GBP6 – Guanylate binding protein family member 6, Macaca mulatta [F6TR70]

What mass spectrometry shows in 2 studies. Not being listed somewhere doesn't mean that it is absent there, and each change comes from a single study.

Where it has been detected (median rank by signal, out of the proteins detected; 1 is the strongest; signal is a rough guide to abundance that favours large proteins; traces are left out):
spleen	rank 1000 of 6400 (1 study)
lung	rank 1100 of 6200 (1 study)
duodenum	rank 1800 of 5900 (1 study)
adrenal gland	rank 2100 of 7100 (1 study)
cecum	rank 2100 of 6500 (1 study)
ileocecum	rank 2100 of 5300 (1 study)
stomach	rank 2400 of 6600 (1 study)
thymus	rank 2600 of 6800 (1 study)
femoral vein	rank 2100 of 3300 (1 study)
liver	rank 2900 of 4900 (1 study)
uterus	rank 2900 of 4800 (1 study)
thyroid gland	rank 3000 of 5000 (1 study)
ovary	rank 3000 of 4400 (1 study)
fallopian tube	rank 3600 of 6400 (1 study)
kidney	rank 3900 of 5900 (1 study)
pituitary gland	rank 4900 of 7200 (1 study)

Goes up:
gestation day 110 vs day 85 — albumin-depleted amniotic fluid from pregnant rhesus macaques — 2.9× (n=7)
gestation day 135 vs day 85 — albumin-depleted amniotic fluid from pregnant rhesus macaques — 4.2× (n=7)